## Proteome changes after one day of NGN2-driven neuronal induction in human H9 embryonic stem cells (rows 1–482 of 3377)

These H9 human embryonic stem cells carry a doxycycline-inducible transgene for NGN2, a proneural transcription factor that converts stem cells directly into excitatory neurons. Cells one day into induction are compared with undifferentiated cells. The work was part of a study of endoplasmic reticulum remodelling by autophagy during neurogenesis.

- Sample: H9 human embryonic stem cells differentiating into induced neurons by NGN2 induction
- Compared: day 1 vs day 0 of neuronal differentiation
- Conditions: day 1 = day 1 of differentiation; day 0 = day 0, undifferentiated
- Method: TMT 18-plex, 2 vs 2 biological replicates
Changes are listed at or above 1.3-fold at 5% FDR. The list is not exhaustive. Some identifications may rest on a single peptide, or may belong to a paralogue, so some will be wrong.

Of 8561 proteins tested, 1751 were higher and 1626 lower in “day 1” than in “day 0”.

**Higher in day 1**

| gene | protein id | factor | q |
| --- | --- | --- | --- |
| GGT5 | P36269 | 55× | 3e-07 |
| IGFN1 | Q86VF2 | 40× | 2e-05 |
| NTRK1 | P04629 | 27× | 8e-05 |
| SLC17A7 | Q9P2U7 | 26× | 2e-06 |
| SUSD2 | Q9UGT4 | 24× | 1e-06 |
| NEUROG2 | Q9H2A3 | 23× | 1e-06 |
| CDH15 | P55291 | 22× | 3e-07 |
| DLL3 | Q9NYJ7 | 21× | 4e-07 |
| S100A1 | P23297 | 20× | 7e-06 |
| LAMA2 | P24043 | 17× | 1e-06 |
| RAB26 | Q9ULW5 | 16× | 2e-06 |
| CA4 | P22748 | 16× | 3e-07 |
| B4GALNT1 | Q00973 | 16× | 2e-05 |
| NPTX1 | Q15818 | 14× | 1e-06 |
| PTGS2 | P35354 | 14× | 1e-06 |
| KIF19 | Q2TAC6 | 13× | 3e-06 |
| PDGFRA | P16234 | 13× | 7e-06 |
| GALNT5 | Q7Z7M9 | 13× | 5e-07 |
| PHYHIP | Q92561 | 12× | 5e-07 |
| APOBEC2 | Q9Y235 | 12× | 4e-06 |
| LRFN1 | Q9P244 | 12× | 1e-06 |
| BDNF | P23560 | 11× | 3e-06 |
| LAMA1 | P25391 | 11× | 3e-06 |
| CDC25B | P30305 | 11× | 3e-07 |
| PTGS1 | P23219 | 11× | 4e-07 |
| PABPC5 | Q96DU9 | 11× | 4e-07 |
| MFAP4 | P55083 | 10× | 8e-06 |
| PNMA2 | Q9UL42 | 9.9× | 4e-07 |
| ZNF184 | Q99676 | 9.7× | 6e-07 |
| RAPGEF5 | Q92565 | 9.5× | 3e-07 |
| DLL1 | O00548 | 9.5× | 1e-06 |
| PCBP4 | P57723 | 9.3× | 4e-07 |
| BASP1 | P80723 | 9.2× | 5e-07 |
| SCML1 | Q9UN30 | 8.5× | 6e-06 |
| INPP1 | P49441 | 8.5× | 7e-07 |
| ARHGEF25 | Q86VW2 | 8.4× | 3e-06 |
| IGFBPL1 | Q8WX77 | 8.4× | 4e-06 |
| ZBTB18 | Q99592 | 8× | 2e-06 |
| IRF4 | Q15306 | 8× | 2e-06 |
| LAMC1 | P11047 | 7.9× | 4e-07 |
| ADGRG1 | Q9Y653 | 7.8× | 1e-06 |
| HES6 | Q96HZ4 | 7.6× | 3e-06 |
| HSPA2 | P54652 | 7.5× | 3e-07 |
| TRPV4 | Q9HBA0 | 7.4× | 4e-06 |
| SEMA6B | Q9H3T3 | 7.4× | 1e-06 |
| SYNPO | Q8N3V7 | 7.4× | 2e-06 |
| GLIPR2 | Q9H4G4 | 7× | 4e-06 |
| LFNG | Q8NES3 | 6.9× | 7e-06 |
| UGT3A1 | Q6NUS8 | 6.9× | 4e-07 |
| TINAGL1 | Q9GZM7 | 6.7× | 7e-06 |
| ARHGAP9 | Q9BRR9 | 6.7× | 1e-06 |
| SVIL | O95425 | 6.6× | 4e-07 |
| COL4A2 | P08572 | 6.6× | 4e-07 |
| ZNF185 | O15231 | 6.5× | 2e-06 |
| KCNN3 | Q9UGI6 | 6.4× | 7e-06 |
| CD248 | Q9HCU0 | 6.4× | 2e-06 |
| ASS1 | P00966 | 6.3× | 3e-07 |
| NGFR | P08138 | 6.3× | 7e-06 |
| PDLIM4 | P50479 | 6.3× | 8e-07 |
| SLC44A3 | Q8N4M1 | 6.2× | 9e-07 |
| GBP2 | P32456 | 6.1× | 7e-06 |
| PHC2 | Q8IXK0 | 6.1× | 4e-07 |
| LIMA1 | Q9UHB6 | 6.1× | 5e-07 |
| CBFA2T2 | O43439 | 6× | 4e-07 |
| CAT | P04040 | 5.9× | 0.001 |
| DGCR6 | Q14129 | 5.9× | 3e-05 |
| DBN1 | Q16643 | 5.7× | 3e-06 |
| MEA1 | Q16626 | 5.6× | 3e-05 |
| PLXNA2 | O75051 | 5.6× | 5e-07 |
| TIAM2 | Q8IVF5 | 5.4× | 3e-06 |
| CHRNB4 | P30926 | 5.3× | 2e-05 |
| CD82 | P27701 | 5.3× | 1e-06 |
| SYP | P08247 | 5.2× | 5e-07 |
| NID2 | Q14112 | 5.1× | 1e-06 |
| SULF1 | Q8IWU6 | 5× | 4e-06 |
| IFI16 | Q16666 | 5× | 3e-06 |
| SLC38A5 | Q8WUX1 | 5× | 1e-05 |
| MYH1 | P12882 | 4.9× | 2e-05 |
| CNTN4 | Q8IWV2 | 4.9× | 5e-05 |
| LAMB1 | P07942 | 4.9× | 8e-07 |
| TP53I11 | O14683 | 4.9× | 4e-07 |
| PRX | Q9BXM0 | 4.9× | 4e-05 |
| AMH | P03971 | 4.9× | 5e-05 |
| STYXL2 | Q5VZP5 | 4.8× | 7e-06 |
| ERFE | Q4G0M1 | 4.8× | 2e-05 |
| SYTL4 | Q96C24 | 4.8× | 8e-06 |
| ZEB2 | O60315 | 4.8× | 3e-06 |
| ECM1 | Q16610 | 4.7× | 8e-06 |
| MVP | Q14764 | 4.7× | 4e-07 |
| GRK5 | P34947 | 4.6× | 2e-06 |
| MCOLN3 | Q8TDD5 | 4.6× | 9e-06 |
| CAMTA2 | O94983 | 4.6× | 6e-06 |
| NID1 | P14543 | 4.5× | 5e-07 |
| ACTN3 | Q08043 | 4.5× | 1e-06 |
| NEFM | P07197 | 4.5× | 3e-06 |
| HPCAL4 | Q9UM19 | 4.5× | 3e-05 |
| NR2F2 | P24468 | 4.4× | 1e-05 |
| ZHX3 | Q9H4I2 | 4.4× | 8e-07 |
| NPTX2 | P47972 | 4.4× | 1e-06 |
| ABCD2 | Q9UBJ2 | 4.4× | 1e-05 |
| PPP1R9A | Q9ULJ8 | 4.3× | 3e-05 |
| CORO2B | Q9UQ03 | 4.3× | 1e-06 |
| STBD1 | O95210 | 4.3× | 4e-06 |
| NIM1K | Q8IY84 | 4.3× | 2e-05 |
| OTULINL | Q9NUU6 | 4.3× | 9e-06 |
| ODC1 | P11926 | 4.3× | 3e-06 |
| SMTNL2 | Q2TAL5 | 4.2× | 4e-06 |
| MYCBP | Q99417 | 4.2× | 2e-05 |
| INHBE | P58166 | 4.2× | 1e-06 |
| TTLL7 | Q6ZT98 | 4.2× | 1e-05 |
| CACNG5 | Q9UF02 | 4.2× | 2e-05 |
| TMEM132E | Q6IEE7 | 4.1× | 2e-05 |
| VASN | Q6EMK4 | 4.1× | 9e-07 |
| TMEM120B | A0PK00 | 4× | 5e-06 |
| RPLP1 | P05386 | 4× | 1e-06 |
| IFFO2 | Q5TF58 | 4× | 3e-06 |
| GATM | P50440 | 4× | 1e-05 |
| CDK6 | Q00534 | 4× | 4e-06 |
| NUMBL | Q9Y6R0 | 3.9× | 1e-06 |
| CYP7B1 | O75881 | 3.9× | 1e-06 |
| MYO18A | Q92614 | 3.9× | 1e-06 |
| ACTN4 | O43707 | 3.9× | 6e-07 |
| CLSTN3 | Q9BQT9 | 3.9× | 3e-06 |
| OGFRL1 | Q5TC84 | 3.9× | 1e-05 |
| ROR2 | Q01974 | 3.8× | 3e-06 |
| EBF3 | Q9H4W6 | 3.8× | 8e-06 |
| NAP1L5 | Q96NT1 | 3.8× | 2e-05 |
| DNAJB4 | Q9UDY4 | 3.8× | 1e-06 |
| NEFL | P07196 | 3.8× | 7e-05 |
| NDRG1 | Q92597 | 3.8× | 8e-06 |
| PPP1R9B | Q96SB3 | 3.7× | 3e-06 |
| COL6A3 | P12111 | 3.7× | 0.0002 |
| TMEM184C | Q9NVA4 | 3.7× | 4e-06 |
| E2F1 | Q01094 | 3.7× | 2e-05 |
| XIRP1 | Q702N8 | 3.6× | 2e-05 |
| CDH7 | Q9ULB5 | 3.6× | 1e-05 |
| MPP7 | Q5T2T1 | 3.6× | 1e-06 |
| LIPG | Q9Y5X9 | 3.6× | 6e-06 |
| SH3GL2 | Q99962 | 3.6× | 3e-06 |
| FBXL16 | Q8N461 | 3.6× | 3e-06 |
| SLC12A2 | P55011 | 3.6× | 2e-06 |
| AMOT | Q4VCS5 | 3.6× | 2e-06 |
| PPP1R13B | Q96KQ4 | 3.6× | 3e-05 |
| CEP152 | O94986 | 3.5× | 2e-05 |
| SELENOM | Q8WWX9 | 3.5× | 2e-06 |
| KHDRBS2 | Q5VWX1 | 3.5× | 1e-05 |
| RAB30 | Q15771 | 3.5× | 7e-07 |
| FLRT3 | Q9NZU0 | 3.5× | 8e-05 |
| DCK | P27707 | 3.5× | 6e-06 |
| POU3F2 | P20265 | 3.5× | 0.0006 |
| NAAA | Q02083 | 3.4× | 7e-07 |
| ABCB11 | O95342 | 3.4× | 3e-05 |
| CHRD | Q9H2X0 | 3.4× | 4e-05 |
| CALCOCO2 | Q13137 | 3.4× | 1e-06 |
| NFASC | O94856 | 3.4× | 4e-06 |
| MXRA7 | P84157 | 3.4× | 3e-05 |
| PPP1R18 | Q6NYC8 | 3.4× | 0.0002 |
| TRIM55 | Q9BYV6 | 3.4× | 3e-06 |
| RTN4RL2 | Q86UN3 | 3.4× | 8e-06 |
| LRRC8C | Q8TDW0 | 3.4× | 2e-06 |
| LOXL4 | Q96JB6 | 3.3× | 2e-05 |
| RGS16 | O15492 | 3.3× | 2e-05 |
| LRRC42 | Q9Y546 | 3.3× | 0.0002 |
| LAD1 | O00515 | 3.3× | 6e-06 |
| PCLAF | Q15004 | 3.3× | 9e-06 |
| TRADD | Q15628 | 3.3× | 2e-05 |
| MYO5B | Q9ULV0 | 3.3× | 3e-06 |
| VHL | P40337 | 3.3× | 3e-06 |
| CMTM7 | Q96FZ5 | 3.3× | 2e-05 |
| UNC45B | Q8IWX7 | 3.3× | 4e-06 |
| EBF2 | Q9HAK2 | 3.3× | 0.0002 |
| FMN2 | Q9NZ56 | 3.3× | 6e-05 |
| MARCKS | P29966 | 3.3× | 1e-05 |
| ANKRD44 | Q8N8A2 | 3.3× | 8e-05 |
| TTC39A | Q5SRH9 | 3.2× | 1e-05 |
| APBB3 | O95704 | 3.2× | 5e-05 |
| CCDC88B | A6NC98 | 3.2× | 2e-06 |
| MAP1A | P78559 | 3.2× | 4e-06 |
| TMEM62 | Q0P6H9 | 3.2× | 7e-06 |
| SLC18A3 | Q16572 | 3.2× | 0.001 |
| ABCB1 | P08183 | 3.2× | 3e-06 |
| ORMDL3 | Q8N138 | 3.2× | 3e-06 |
| VPS9D1 | Q9Y2B5 | 3.2× | 2e-05 |
| RFK | Q969G6 | 3.2× | 4e-06 |
| ARSF | P54793 | 3.2× | 0.001 |
| RIN2 | Q8WYP3 | 3.2× | 0.0005 |
| TMEM38B | Q9NVV0 | 3.1× | 3e-06 |
| NPR2 | P20594 | 3.1× | 4e-06 |
| NFATC4 | Q14934 | 3.1× | 2e-06 |
| PURA | Q00577 | 3.1× | 9e-06 |
| CCDC85C | A6NKD9 | 3.1× | 2e-05 |
| OSBPL5 | Q9H0X9 | 3.1× | 9e-07 |
| SLC16A7 | O60669 | 3.1× | 0.0002 |
| SPTBN2 | O15020 | 3.1× | 7e-06 |
| SNPH | O15079 | 3.1× | 9e-06 |
| VWA5B2 | Q8N398 | 3.1× | 6e-05 |
| TIFA | Q96CG3 | 3.1× | 3e-05 |
| NES | P48681 | 3.1× | 1e-06 |
| TUBA4A | P68366 | 3× | 3e-06 |
| IDI1 | Q13907 | 3× | 3e-06 |
| ATP2A3 | Q93084 | 3× | 2e-06 |
| HCFC2 | Q9Y5Z7 | 3× | 8e-05 |
| CNTN3 | Q9P232 | 3× | 9e-05 |
| PGAM2 | P15259 | 3× | 2e-05 |
| AP1S3 | Q96PC3 | 3× | 3e-06 |
| BEND5 | Q7L4P6 | 3× | 2e-05 |
| PDZRN3 | Q9UPQ7 | 3× | 6e-06 |
| ALDH1L1 | O75891 | 2.9× | 8e-05 |
| CEP78 | Q5JTW2 | 2.9× | 3e-06 |
| BHMT | Q93088 | 2.9× | 0.0001 |
| SAT2 | Q96F10 | 2.9× | 6e-05 |
| TIGD2 | Q4W5G0 | 2.9× | 0.0007 |
| SRL | Q86TD4 | 2.9× | 0.0001 |
| AIDA | Q96BJ3 | 2.9× | 0.0001 |
| GREB1L | Q9C091 | 2.9× | 0.0002 |
| EEF1AKMT1 | Q8WVE0 | 2.9× | 0.003 |
| MYLK | Q15746 | 2.9× | 3e-06 |
| LRFN3 | Q9BTN0 | 2.9× | 5e-05 |
| VIL1 | P09327 | 2.9× | 2e-05 |
| ROBO2 | Q9HCK4 | 2.9× | 9e-06 |
| DLC1 | Q96QB1 | 2.9× | 5e-05 |
| SLC36A1 | Q7Z2H8 | 2.9× | 0.0003 |
| AMOTL2 | Q9Y2J4 | 2.9× | 7e-05 |
| GID8 | Q9NWU2 | 2.9× | 6e-06 |
| TSPAN15 | O95858 | 2.9× | 2e-06 |
| SLC6A17 | Q9H1V8 | 2.9× | 2e-05 |
| COL5A3 | P25940 | 2.9× | 2e-05 |
| ADAM9 | Q13443 | 2.9× | 2e-06 |
| FARP2 | O94887 | 2.8× | 3e-06 |
| PKDCC | Q504Y2 | 2.8× | 0.0001 |
| ACSM3 | Q53FZ2 | 2.8× | 2e-06 |
| ATP2A1 | O14983 | 2.8× | 2e-06 |
| C11orf24 | Q96F05 | 2.8× | 5e-05 |
| CDH10 | Q9Y6N8 | 2.8× | 6e-05 |
| SPARC | P09486 | 2.8× | 3e-06 |
| BTN2A2 | Q8WVV5 | 2.8× | 2e-05 |
| TGFB2 | P61812 | 2.8× | 7e-05 |
| ST3GAL6 | Q9Y274 | 2.8× | 9e-06 |
| SIPA1L2 | Q9P2F8 | 2.8× | 3e-06 |
| CERCAM | Q5T4B2 | 2.8× | 9e-06 |
| FLVCR1 | Q9Y5Y0 | 2.8× | 1e-05 |

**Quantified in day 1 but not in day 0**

| gene | accession | replicates detected |
| --- | --- | --- |
| PCDH8 | O95206 | 2/2 |

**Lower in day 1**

| gene name | accession | factor | q |
| --- | --- | --- | --- |
| FGFBP3 | Q8TAT2 | 13× | 5e-06 |
| RND3 | P61587 | 13× | 3e-05 |
| CHLSN | Q9BRJ6 | 11× | 3e-06 |
| NFE2L3 | Q9Y4A8 | 11× | 2e-06 |
| PHF13 | Q86YI8 | 8.9× | 9e-05 |
| COA6 | Q5JTJ3 | 8.3× | 2e-05 |
| ZNF358 | Q9NW07 | 7.9× | 8e-06 |
| CCND1 | P24385 | 7.6× | 8e-06 |
| KDR | P35968 | 7.5× | 5e-07 |
| ANOS1 | P23352 | 7.4× | 2e-06 |
| LEFTY2 | O00292 | 7× | 3e-06 |
| KLHDC7A | Q5VTJ3 | 6.4× | 2e-06 |
| DUSP6 | Q16828 | 6.3× | 2e-06 |
| DNMT3B | Q9UBC3 | 6× | 6e-07 |
| MAPK6 | Q16659 | 5.9× | 2e-05 |
| NOTCH3 | Q9UM47 | 5.7× | 4e-06 |
| PCDH1 | Q08174 | 5.7× | 4e-07 |
| PDZD4 | Q76G19 | 5.7× | 7e-06 |
| VCAN | P13611 | 5.4× | 5e-07 |
| ZSCAN10 | Q96SZ4 | 5.4× | 4e-06 |
| STEAP3 | Q658P3 | 5.3× | 7e-07 |
| RARRES2 | Q99969 | 5.3× | 7e-07 |
| ZIC2 | O95409 | 5.3× | 2e-05 |
| SLC38A2 | Q96QD8 | 5.2× | 5e-07 |
| EPHA7 | Q15375 | 5.1× | 5e-05 |
| GJA1 | P17302 | 5× | 6e-05 |
| L1TD1 | Q5T7N2 | 4.9× | 2e-05 |
| ITGB5 | P18084 | 4.8× | 0.002 |
| NOLC1 | Q14978 | 4.5× | 9e-07 |
| NLGN3 | Q9NZ94 | 4.5× | 4e-07 |
| JARID2 | Q92833 | 4.3× | 4e-07 |
| RIT1 | Q92963 | 4.2× | 1e-06 |
| CDC34 | P49427 | 4.2× | 3e-05 |
| GPATCH4 | Q5T3I0 | 4.1× | 4e-05 |
| NSG1 | P42857 | 4.1× | 9e-06 |
| CHGA | P10645 | 4.1× | 3e-06 |
| FAM83G | A6ND36 | 4× | 0.007 |
| ATP5PF | P18859 | 3.9× | 2e-05 |
| YEATS4 | O95619 | 3.9× | 2e-05 |
| CCDC61 | Q9Y6R9 | 3.9× | 2e-05 |
| RIPOR2 | Q9Y4F9 | 3.9× | 1e-06 |
| NLGN4X | Q8N0W4 | 3.8× | 6e-07 |
| SOX2 | P48431 | 3.8× | 2e-05 |
| NTS | P30990 | 3.7× | 8e-06 |
| PLXDC2 | Q6UX71 | 3.7× | 1e-06 |
| VGF | O15240 | 3.7× | 1e-06 |
| CRIPTO | P13385 | 3.6× | 2e-06 |
| FOXO1 | Q12778 | 3.5× | 2e-06 |
| SFRP2 | Q96HF1 | 3.5× | 2e-05 |
| B3GALT1 | Q9Y5Z6 | 3.5× | 2e-05 |
| ZNF483 | Q8TF39 | 3.5× | 2e-05 |
| SBK1 | Q52WX2 | 3.5× | 6e-05 |
| PHC1 | P78364 | 3.5× | 2e-06 |
| SPON1 | Q9HCB6 | 3.4× | 3e-05 |
| COCH | O43405 | 3.4× | 2e-05 |
| PLTP | P55058 | 3.4× | 3e-06 |
| PRDM14 | Q9GZV8 | 3.3× | 2e-05 |
| CRIPT | Q9P021 | 3.3× | 0.0001 |
| FGF2 | P09038 | 3.3× | 2e-05 |
| EIF2AK2 | P19525 | 3.2× | 7e-06 |
| LPL | P06858 | 3.2× | 0.0002 |
| PODXL | O00592 | 3.2× | 8e-07 |
| VRTN | Q9H8Y1 | 3.2× | 8e-07 |
| QPCT | Q16769 | 3.2× | 2e-05 |
| SUB1 | P53999 | 3.2× | 2e-06 |
| RHPN2 | Q8IUC4 | 3.2× | 3e-05 |
| LYRM7 | Q5U5X0 | 3.1× | 0.0001 |
| SEMA6A | Q9H2E6 | 3.1× | 1e-06 |
| RBM19 | Q9Y4C8 | 3.1× | 1e-05 |
| GRHL2 | Q6ISB3 | 3.1× | 9e-06 |
| MMP25 | Q9NPA2 | 3.1× | 2e-05 |
| CDC42EP3 | Q9UKI2 | 3.1× | 3e-06 |
| ST6GAL1 | P15907 | 3.1× | 2e-05 |
| UBE2I | P63279 | 3× | 0.0003 |
| FLT1 | P17948 | 3× | 3e-06 |
| SORL1 | Q92673 | 3× | 3e-06 |
| ZNF532 | Q9HCE3 | 3× | 4e-06 |
| CPXM1 | Q96SM3 | 3× | 0.0001 |
| AK7 | Q96M32 | 3× | 9e-05 |
| ALKBH1 | Q13686 | 3× | 0.0002 |
| GALNT3 | Q14435 | 3× | 0.004 |
| SALL2 | Q9Y467 | 2.9× | 2e-06 |
| PAWR | Q96IZ0 | 2.9× | 4e-05 |
| TOR4A | Q9NXH8 | 2.9× | 0.0001 |
| FRAS1 | Q86XX4 | 2.9× | 2e-06 |
| TULP3 | O75386 | 2.9× | 6e-06 |
| PRPF38B | Q5VTL8 | 2.9× | 2e-05 |
| PCSK9 | Q8NBP7 | 2.9× | 0.0001 |
| NUDT5 | Q9UKK9 | 2.8× | 2e-06 |
| DPPA4 | Q7L190 | 2.8× | 3e-05 |
| PTPRZ1 | P23471 | 2.8× | 2e-06 |
| PMEL | P40967 | 2.8× | 2e-05 |
| NOP10 | Q9NPE3 | 2.8× | 0.0002 |
| SLC1A3 | P43003 | 2.8× | 7e-06 |
| CYTH2 | Q99418 | 2.8× | 2e-05 |
| SYDE1 | Q6ZW31 | 2.8× | 1e-05 |
| UQCRQ | O14949 | 2.7× | 3e-06 |
| BCAR3 | O75815 | 2.7× | 2e-05 |
| OCLN | Q16625 | 2.7× | 3e-05 |
| GULP1 | Q9UBP9 | 2.7× | 1e-05 |
| PLPPR3 | Q6T4P5 | 2.7× | 2e-05 |
| DERPC | P0CG12 | 2.7× | 0.0001 |
| FN1 | P02751 | 2.7× | 3e-06 |
| CDH3 | P22223 | 2.7× | 0.0002 |
| PDIA5 | Q14554 | 2.7× | 5e-05 |
| PLPP2 | O43688 | 2.7× | 3e-05 |
| ARAP3 | Q8WWN8 | 2.7× | 0.002 |
| ERF | P50548 | 2.7× | 1e-05 |
| GAS6 | Q14393 | 2.7× | 3e-05 |
| FBL | P22087 | 2.7× | 3e-05 |
| LDB2 | O43679 | 2.7× | 8e-06 |
| RAB17 | Q9H0T7 | 2.7× | 1e-05 |
| RASGRP2 | Q7LDG7 | 2.6× | 1e-06 |
| RPL32 | P62910 | 2.6× | 5e-06 |
| ARGLU1 | Q9NWB6 | 2.6× | 3e-05 |
| POLR3G | O15318 | 2.6× | 2e-05 |
| DEK | P35659 | 2.6× | 2e-05 |
| PRPF40B | Q6NWY9 | 2.6× | 5e-05 |
| HMOX1 | P09601 | 2.6× | 3e-06 |
| SOCS1 | O15524 | 2.6× | 5e-06 |
| DNAJB6 | O75190 | 2.6× | 3e-06 |
| DDX18 | Q9NVP1 | 2.6× | 7e-06 |
| ARHGAP23 | Q9P227 | 2.6× | 1e-05 |
| APP | P05067 | 2.6× | 2e-06 |
| TNC | P24821 | 2.6× | 2e-06 |
| FAT3 | Q8TDW7 | 2.6× | 3e-06 |
| COL18A1 | P39060 | 2.6× | 6e-06 |
| ROR1 | Q01973 | 2.6× | 3e-06 |
| NAT2 | P11245 | 2.5× | 2e-05 |
| ITGA6 | P23229 | 2.5× | 7e-06 |
| AGGF1 | Q8N302 | 2.5× | 0.0007 |
| TCOF1 | Q13428 | 2.5× | 5e-06 |
| HMGB1 | P09429 | 2.5× | 2e-05 |
| IRF2BPL | Q9H1B7 | 2.5× | 2e-06 |
| ABCF1 | Q8NE71 | 2.5× | 6e-05 |
| NAT10 | Q9H0A0 | 2.5× | 0.0001 |
| KDM2B | Q8NHM5 | 2.5× | 3e-06 |
| SYT6 | Q5T7P8 | 2.5× | 0.0001 |
| MXRA8 | Q9BRK3 | 2.5× | 0.005 |
| SINHCAF | Q9NP50 | 2.5× | 7e-05 |
| KIAA1549L | Q6ZVL6 | 2.5× | 0.0004 |
| ITM2C | Q9NQX7 | 2.5× | 4e-06 |
| LYAR | Q9NX58 | 2.5× | 0.0001 |
| LRRC59 | Q96AG4 | 2.5× | 0.0005 |
| ERBB3 | P21860 | 2.5× | 0.0007 |
| TCERG1 | O14776 | 2.5× | 0.001 |
| PNISR | Q8TF01 | 2.5× | 0.0001 |
| PTPN13 | Q12923 | 2.4× | 9e-06 |
| RESF1 | Q9HCM1 | 2.4× | 2e-05 |
| MEGF10 | Q96KG7 | 2.4× | 1e-05 |
| AEBP1 | Q8IUX7 | 2.4× | 0.0007 |
| KCMF1 | Q9P0J7 | 2.4× | 5e-05 |
| MAST1 | Q9Y2H9 | 2.4× | 2e-05 |
| ERBB2 | P04626 | 2.4× | 2e-06 |
| DKC1 | O60832 | 2.4× | 0.0004 |
| RECQL5 | O94762 | 2.4× | 9e-06 |
| DDR1 | Q08345 | 2.4× | 4e-05 |
| SERPINE2 | P07093 | 2.4× | 7e-06 |
| SYT1 | P21579 | 2.4× | 3e-06 |
| PHLPP1 | O60346 | 2.4× | 5e-06 |
| FGFR4 | P22455 | 2.4× | 0.0002 |
| DUSP16 | Q9BY84 | 2.4× | 4e-06 |
| CAVIN3 | Q969G5 | 2.4× | 8e-05 |
| JADE1 | Q6IE81 | 2.4× | 2e-05 |
| KIT | P10721 | 2.3× | 9e-06 |
| NRP2 | O60462 | 2.3× | 1e-05 |
| R3HDM4 | Q96D70 | 2.3× | 4e-05 |
| POLR1B | Q9H9Y6 | 2.3× | 2e-05 |
| GAL3ST3 | Q96A11 | 2.3× | 3e-05 |
| ERICH1 | Q86X53 | 2.3× | 3e-06 |
| RBM47 | A0AV96 | 2.3× | 7e-05 |
| MMP15 | P51511 | 2.3× | 3e-06 |
| SUMO1 | P63165 | 2.3× | 8e-06 |
| VIM | P08670 | 2.3× | 4e-06 |
| SRRM1 | Q8IYB3 | 2.3× | 0.0002 |
| IFRD2 | Q12894 | 2.3× | 3e-05 |
| KNOP1 | Q1ED39 | 2.3× | 0.0001 |
| NUP153 | P49790 | 2.3× | 4e-06 |
| EIF5B | O60841 | 2.3× | 3e-06 |
| OLFM2 | O95897 | 2.3× | 5e-05 |
| GAL | P22466 | 2.3× | 6e-05 |
| SCG3 | Q8WXD2 | 2.3× | 2e-05 |
| MREG | Q8N565 | 2.3× | 3e-05 |
| RPL22L1 | Q6P5R6 | 2.3× | 7e-05 |
| SHISA2 | Q6UWI4 | 2.3× | 4e-05 |
| GALNT17 | Q6IS24 | 2.3× | 6e-06 |
| LARGE2 | Q8N3Y3 | 2.3× | 2e-05 |
| RNF220 | Q5VTB9 | 2.3× | 5e-06 |
| EPCAM | P16422 | 2.3× | 3e-06 |
| MYCN | P04198 | 2.3× | 2e-05 |
| TMEM59L | Q9UK28 | 2.3× | 6e-05 |
| ZNF706 | Q9Y5V0 | 2.3× | 1e-05 |
| ANXA1 | P04083 | 2.3× | 3e-06 |
| BCOR | Q6W2J9 | 2.3× | 7e-05 |
| AUH | Q13825 | 2.3× | 5e-05 |
| MID1IP1 | Q9NPA3 | 2.2× | 5e-06 |
| PXN | P49023 | 2.2× | 4e-06 |
| TAGLN | Q01995 | 2.2× | 0.003 |
| BOP1 | Q14137 | 2.2× | 1e-05 |
| PRPH | P41219 | 2.2× | 8e-05 |
| SRRM2 | Q9UQ35 | 2.2× | 0.0002 |
| VAT1L | Q9HCJ6 | 2.2× | 0.0009 |
| APOBEC3B | Q9UH17 | 2.2× | 6e-06 |
| RIMS4 | Q9H426 | 2.2× | 2e-05 |
| MAZ | P56270 | 2.2× | 1e-05 |
| POLR1G | O15446 | 2.2× | 8e-05 |
| NAF1 | Q96HR8 | 2.2× | 0.0003 |
| CD83 | Q01151 | 2.2× | 6e-05 |
| PTPRJ | Q12913 | 2.2× | 3e-06 |
| TPGS2 | Q68CL5 | 2.2× | 0.0001 |
| NOL10 | Q9BSC4 | 2.2× | 0.0004 |
| WDR59 | Q6PJI9 | 2.2× | 1e-05 |
| USP36 | Q9P275 | 2.2× | 8e-05 |
| GRAMD1A | Q96CP6 | 2.2× | 2e-05 |
| NDNF | Q8TB73 | 2.2× | 0.0003 |
| L1CAM | P32004 | 2.2× | 3e-05 |
| PREX2 | Q70Z35 | 2.2× | 2e-05 |
| MDN1 | Q9NU22 | 2.2× | 8e-06 |
| MAD2L2 | Q9UI95 | 2.2× | 2e-05 |
| LHFPL2 | Q6ZUX7 | 2.2× | 2e-05 |
| CA14 | Q9ULX7 | 2.2× | 4e-06 |
| DTX2 | Q86UW9 | 2.2× | 4e-05 |
| KIF2C | Q99661 | 2.2× | 0.0009 |
| ZNF496 | Q96IT1 | 2.2× | 0.0002 |
| XKR7 | Q5GH72 | 2.2× | 0.04 |
| MMP14 | P50281 | 2.2× | 8e-06 |
| NAGS | Q8N159 | 2.1× | 3e-05 |
| JAK1 | P23458 | 2.1× | 7e-05 |
| JAM3 | Q9BX67 | 2.1× | 0.0004 |
| ENY2 | Q9NPA8 | 2.1× | 3e-06 |
| LINGO1 | Q96FE5 | 2.1× | 0.0001 |
| THOC2 | Q8NI27 | 2.1× | 0.0003 |
| ADGRV1 | Q8WXG9 | 2.1× | 4e-05 |
| IVNS1ABP | Q9Y6Y0 | 2.1× | 2e-05 |
| MAP3K6 | O95382 | 2.1× | 0.0001 |
| RSRC2 | Q7L4I2 | 2.1× | 1e-05 |
| TLE1 | Q04724 | 2.1× | 3e-05 |
| RPS19BP1 | Q86WX3 | 2.1× | 2e-05 |
| PRKAR1B | P31321 | 2.1× | 1e-05 |
| CDC123 | O75794 | 2.1× | 5e-05 |

Neurogenin-2 itself rises about 23-fold, as expected from the inducible transgene, together with early neuronal proteins such as NTRK1, DLL3 and the vesicular glutamate transporter SLC17A7. Proteins tied to pluripotency and nodal signalling, including LEFTY2, DNMT3B, ZSCAN10 and L1TD1, are already declining. Day-1 cells are early in conversion and are not yet neurons.